## SLC23A1 Solute carrier family 23 member 1, Homo sapiens

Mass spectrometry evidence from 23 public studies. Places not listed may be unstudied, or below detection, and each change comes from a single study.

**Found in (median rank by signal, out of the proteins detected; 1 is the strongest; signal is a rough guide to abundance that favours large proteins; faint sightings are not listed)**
- kidney cortex; rank 440 of 4600 (2 studies, 280 to 600)
- kidney tubulointerstitium; rank 1900 of 6800 (1 study)
- kidney; rank 1300 of 3200 (7 studies, 1000 to 1800)
- urine; rank 1200 of 2100 (2 studies, 1100 to 1400)
- kidney tubules; rank 2700 of 5000 (1 study)
- Caco-2 cells; rank 2900 of 5200 (1 study)
- nasal epithelium ALI culture; rank 2900 of 4300 (1 study)
- jejunal mucosa; rank 3800 of 6400 (1 study)
- hepatocytes; rank 3500 of 5200 (2 studies, 3400 to 3600)
- jejunal enterocytes; rank 3800 of 6200 (1 study)

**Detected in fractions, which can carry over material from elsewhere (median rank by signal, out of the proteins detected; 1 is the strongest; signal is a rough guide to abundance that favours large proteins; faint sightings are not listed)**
- amniotic fluid, extracellular vesicles; rank 490 of 4100 (2 studies, 390 to 590)

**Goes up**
- human HCC827 lung adenocarcinoma cells | gefitinib-resistant HCC827/GR vs parental HCC827 | quantified only in GR resistant (n=3)

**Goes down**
- extracellular vesicles isolated from human amniotic fluid | term vs second trimester gestation | 7× (n=6)
- adjacent non-tumour kidney tissue from patients with chromophobe renal cell carcinoma | chromophobe renal cell carcinoma tumour vs adjacent healthy kidney tissue | quantified only in healthy kidney (n=10)
- formalin-fixed paraffin-embedded liver tissue from patients with hepatocellular carcinoma | lymphocyte-rich hepatocellular carcinoma vs adjacent normal tissue | 3.2× (n=13)

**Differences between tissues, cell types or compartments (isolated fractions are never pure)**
- laser-microdissected epithelial cells from human fallopian tube lesions and high-grade serous carcinoma | FOXJ1-positive vs FOXJ1-negative epithelium | 1.8× higher (n=25)
- Homo sapiens | liver sinusoidal endothelial cells vs hepatocytes | quantified only in Hepatocytes (n=3)